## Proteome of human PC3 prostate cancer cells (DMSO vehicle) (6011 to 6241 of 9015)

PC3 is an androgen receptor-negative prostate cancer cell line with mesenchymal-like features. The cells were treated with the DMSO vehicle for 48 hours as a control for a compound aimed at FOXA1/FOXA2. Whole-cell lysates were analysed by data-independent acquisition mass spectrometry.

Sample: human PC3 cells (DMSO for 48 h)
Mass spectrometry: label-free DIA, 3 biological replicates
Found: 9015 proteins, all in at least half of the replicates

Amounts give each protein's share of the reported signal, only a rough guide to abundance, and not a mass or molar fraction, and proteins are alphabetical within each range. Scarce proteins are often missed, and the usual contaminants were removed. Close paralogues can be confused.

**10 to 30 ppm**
ANKRD10, Ankyrin repeat domain-containing protein 10
ANKRD27, Ankyrin repeat domain-containing protein 27
ANKRD40, Ankyrin repeat domain-containing protein 40
AP4M1, AP-4 complex subunit mu-1
ARFGEF3, Brefeldin A-inhibited guanine nucleotide-exchange protein 3
ARHGEF28, Rho guanine nucleotide exchange factor 28
ARMC5, Armadillo repeat-containing protein 5
ASTE1, Single-strand DNA endonuclease ASTE1
ATN1, Atrophin-1
BANP, Protein BANP
BBLN, Bublin coiled-coil protein
BLM, RecQ-like DNA helicase BLM
BNIP1, Vesicle transport protein SEC20
BRPF1, Peregrin
C15orf61, Uncharacterized protein C15orf61
CALCOCO1, Calcium-binding and coiled-coil domain-containing protein 1
CAMSAP1, Calmodulin-regulated spectrin-associated protein 1
CBLL1, E3 ubiquitin-protein ligase Hakai
CCDC71, Coiled-coil domain-containing protein 71
CCNC, Cyclin-C
CD58, Lymphocyte function-associated antigen 3
CD99L2, CD99 antigen-like protein 2
CDC25B, M-phase inducer phosphatase 2
CDC37L1, Hsp90 co-chaperone Cdc37-like 1
CDCA4, Cell division cycle-associated protein 4
CEBPZOS, Protein CEBPZOS
CENPH, Centromere protein H
CHD7, Chromodomain-helicase-DNA-binding protein 7
CHMP4C, Charged multivesicular body protein 4c
CHUK, Inhibitor of nuclear factor kappa-B kinase subunit alpha
CIAO3, Cytosolic iron-sulfur assembly component 3
CLEC16A, Protein CLEC16A
CLK1, Dual specificity protein kinase CLK1
CLK2, Dual specificity protein kinase CLK2
CLSTN1, Calsyntenin-1
CNOT6L, CCR4-NOT transcription complex subunit 6-like
COA5, Cytochrome c oxidase assembly factor 5
COBLL1, Cordon-bleu protein-like 1
CPPED1, Serine/threonine-protein phosphatase CPPED1
CPQ, Carboxypeptidase Q
CRADD, Death domain-containing protein CRADD
CRCP, DNA-directed RNA polymerase III subunit RPC9
CREBBP, CREB-binding protein
CTIF, CBP80/20-dependent translation initiation factor
CUEDC1, CUE domain-containing protein 1
CXADR, Coxsackievirus and adenovirus receptor
CXXC1, CXXC-type zinc finger protein 1
CYB561, Transmembrane ascorbate-dependent reductase CYB561
DCAF15, DDB1- and CUL4-associated factor 15
DCAF4, DDB1- and CUL4-associated factor 4
DNAJB12, DnaJ homolog subfamily B member 12
DNMT3A, DNA (cytosine-5)-methyltransferase 3A
DTL, Denticleless protein homolog
EEF2K, Eukaryotic elongation factor 2 kinase
ELOVL4, Very long chain fatty acid elongase 4
FAM107B, Protein FAM107B
FAM184A, Protein FAM184A
FAM234A, Protein FAM234A
FAM8A1, Protein FAM8A1
FANCB, Fanconi anemia group B protein
FBH1, F-box DNA helicase 1
FBN1, Fibrillin-1
FBXL20, F-box/LRR-repeat protein 20
FBXO4, F-box only protein 4
FGFBP1, Fibroblast growth factor-binding protein 1
FHIP1B, FHF complex subunit HOOK-interacting protein 1B
FLYWCH1, FLYWCH-type zinc finger-containing protein 1
GDPD1, Lysophospholipase D GDPD1
GET1, Guided entry of tail-anchored proteins factor 1
GLIPR1, Glioma pathogenesis-related protein 1
GMEB1, Glucocorticoid modulatory element-binding protein 1
GPRIN1, G protein-regulated inducer of neurite outgrowth 1
GPSM1, G-protein-signaling modulator 1
GTF2H3, General transcription factor IIH subunit 3
GTPBP6, Putative GTP-binding protein 6
HDDC2, 5'-deoxynucleotidase HDDC2
HMMR, Hyaluronan mediated motility receptor
HMOX1, Heme oxygenase 1
HOOK1, Protein Hook homolog 1
HPSE, Heparanase
IFITM3, Interferon-induced transmembrane protein 3
ITGB3, Integrin beta-3
KANSL1, KAT8 regulatory NSL complex subunit 1
KHNYN, Protein KHNYN
KIAA1191, Putative monooxygenase p33MONOX
KMT2C, Histone-lysine N-methyltransferase 2C
KSR1, Kinase suppressor of Ras 1
LARP6, La-related protein 6
LIG4, DNA ligase 4
LPAR2, Lysophosphatidic acid receptor 2
LRCH4, Leucine-rich repeat and calponin homology domain-containing protein 4
LTBP1, Latent-transforming growth factor beta-binding protein 1
LYSMD1, LysM and putative peptidoglycan-binding domain-containing protein 1
MAP1A, Microtubule-associated protein 1A
MAP3K5, Mitogen-activated protein kinase kinase kinase 5
MBLAC1, Metallo-beta-lactamase domain-containing protein 1
METTL14, N(6)-adenosine-methyltransferase non-catalytic subunit METTL14
MEX3A, RNA-binding protein MEX3A
MIGA1, Mitoguardin 1
MLST8, Target of rapamycin complex subunit LST8
MOB2, MOB kinase activator 2
MRTFA, Myocardin-related transcription factor A
MYO10, Unconventional myosin-X
NABP2, SOSS complex subunit B1
NADK, NAD kinase
NCOA6, Nuclear receptor coactivator 6
NCOA7, Nuclear receptor coactivator 7
NEXN, Nexilin
NHS, Actin remodeling regulator NHS
NKAP, NF-kappa-B-activating protein
NRBP2, Nuclear receptor-binding protein 2
NUDT15, Nucleotide triphosphate diphosphatase NUDT15
NUDT8, Mitochondrial coenzyme A diphosphatase NUDT8
P3H3, Prolyl 3-hydroxylase 3
PARL, Presenilin-associated rhomboid-like protein, mitochondrial
PBX2, Pre-B-cell leukemia transcription factor 2
PCBD2, Pterin-4-alpha-carbinolamine dehydratase 2
PDE4DIP, Myomegalin
PHF12, PHD finger protein 12
PHLDA2, Pleckstrin homology-like domain family A member 2
PIK3R1, Phosphatidylinositol 3-kinase regulatory subunit alpha
PPM1L, Protein phosphatase 1L
PPP1R3G, Protein phosphatase 1 regulatory subunit 3G
PPP6R2, Serine/threonine-protein phosphatase 6 regulatory subunit 2
PRKD3, Serine/threonine-protein kinase D3
PTAR1, Protein prenyltransferase alpha subunit repeat-containing protein 1
PTPN3, Tyrosine-protein phosphatase non-receptor type 3
PTPRS, Receptor-type tyrosine-protein phosphatase S
RBP7, Retinoid-binding protein 7
RFXANK, DNA-binding protein RFXANK
RHOD, Rho-related GTP-binding protein RhoD
RNASEH1, Ribonuclease H1
RNF220, E3 ubiquitin-protein ligase RNF220
RNF41, E3 ubiquitin-protein ligase NRDP1
RPUSD4, Pseudouridylate synthase RPUSD4, mitochondrial
RREB1, Ras-responsive element-binding protein 1
RUFY3, Protein RUFY3
RUNDC1, RUN domain-containing protein 1
SEMA3C, Semaphorin-3C
SHARPIN, Sharpin
SIDT2, SID1 transmembrane family member 2
SLC25A21, Mitochondrial 2-oxodicarboxylate carrier
SLC4A11, Solute carrier family 4 member 11
SMPDL3B, Acid sphingomyelinase-like phosphodiesterase 3b
SNAPC4, snRNA-activating protein complex subunit 4
SNX33, Sorting nexin-33
SNX7, Sorting nexin-7
SOCS6, Suppressor of cytokine signaling 6
SOWAHC, Ankyrin repeat domain-containing protein SOWAHC
SPDL1, Protein Spindly
SPPL2B, Signal peptide peptidase-like 2B
STARD3, StAR-related lipid transfer protein 3
STK32C, Serine/threonine-protein kinase 32C
SURF6, Surfeit locus protein 6
SYBU, Syntabulin
TASOR2, Protein TASOR 2
TAX1BP1, Tax1-binding protein 1
TBP, TATA-box-binding protein
TCEA3, Transcription elongation factor A protein 3
TFPI, Tissue factor pathway inhibitor
THTPA, Thiamine-triphosphatase
TMEM120A, Transmembrane protein 120A
TMEM259, Membralin
TMF1, TATA element modulatory factor
TRIM21, E3 ubiquitin-protein ligase TRIM21
TRPS1, Zinc finger transcription factor Trps1
TSPAN15, Tetraspanin-15
TUT7, Terminal uridylyltransferase 7
UTP11, Probable U3 small nucleolar RNA-associated protein 11
VRK2, Serine/threonine-protein kinase VRK2
ZCCHC17, Zinc finger CCHC domain-containing protein 17
ZCCHC9, Zinc finger CCHC domain-containing protein 9
ZDHHC17, Palmitoyltransferase ZDHHC17
ZDHHC18, Palmitoyltransferase ZDHHC18
ZDHHC20, Palmitoyltransferase ZDHHC20
ZNF414, Zinc finger protein 414
ZNF639, Zinc finger protein 639

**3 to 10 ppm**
ACTR1B, Beta-centractin
AKR1B10, Aldo-keto reductase family 1 member B10
ARHGAP32, Rho GTPase-activating protein 32
ARMC9, LisH domain-containing protein ARMC9
BORCS8, BLOC-1-related complex subunit 8
CADM4, Cell adhesion molecule 4
CENPE, Centromere-associated protein E
CEP250, Centrosome-associated protein CEP250
DDC, Aromatic-L-amino-acid decarboxylase
DNAJC1, DnaJ homolog subfamily C member 1
DSN1, Kinetochore-associated protein DSN1 homolog
DSTYK, Dual serine/threonine and tyrosine protein kinase
EPHB3, Ephrin type-B receptor 3
EVA1A, Protein eva-1 homolog A
FCHSD1, F-BAR and double SH3 domains protein 1
GLIPR2, Golgi-associated plant pathogenesis-related protein 1
HOXA13, Homeobox protein Hox-A13
IFIT1, Antiviral innate immune response effector IFIT1
INSR, Insulin receptor
JADE3, Protein Jade-3
JMJD4, 2-oxoglutarate and iron-dependent oxygenase JMJD4
KBTBD2, Kelch repeat and BTB domain-containing protein 2
LHPP, Phospholysine phosphohistidine inorganic pyrophosphate phosphatase
LIMK2, LIM domain kinase 2
LOXL1, Lysyl oxidase homolog 1
LRP6, Low-density lipoprotein receptor-related protein 6
MCEE, Methylmalonyl-CoA epimerase, mitochondrial
MED18, Mediator of RNA polymerase II transcription subunit 18
MON1A, Vacuolar fusion protein MON1 homolog A
NEURL4, Neuralized-like protein 4
NTAN1, Protein N-terminal asparagine amidohydrolase
OGFOD3, 2-oxoglutarate and iron-dependent oxygenase domain-containing protein 3
PABIR1, PPP2R1A-PPP2R2A-interacting phosphatase regulator 1
PLCL2, Inactive phospholipase C-like protein 2
PPP1R3D, Protein phosphatase 1 regulatory subunit 3D
PSMB9, Proteasome subunit beta type-9
PTGFRN, Prostaglandin F2 receptor negative regulator
PTOV1, Prostate tumor-overexpressed gene 1 protein
RBMS3, RNA-binding motif, single-stranded-interacting protein 3
RIC8B, Chaperone Ric-8B
RIT1, GTP-binding protein Rit1
RSAD1, Radical S-adenosyl methionine domain-containing protein 1, mitochondrial
SBF2, Myotubularin-related protein 13
SCYL3, Protein-associating with the carboxyl-terminal domain of ezrin
SGO1, Shugoshin 1
SHCBP1, SHC SH2 domain-binding protein 1
SNX18, Sorting nexin-18
TNIP1, TNFAIP3-interacting protein 1
TPD52L1, Tumor protein D53
TTF2, Transcription termination factor 2
USP46, Ubiquitin carboxyl-terminal hydrolase 46
WWP1, NEDD4-like E3 ubiquitin-protein ligase WWP1
ZFHX3, Zinc finger homeobox protein 3
ZMIZ2, Zinc finger MIZ domain-containing protein 2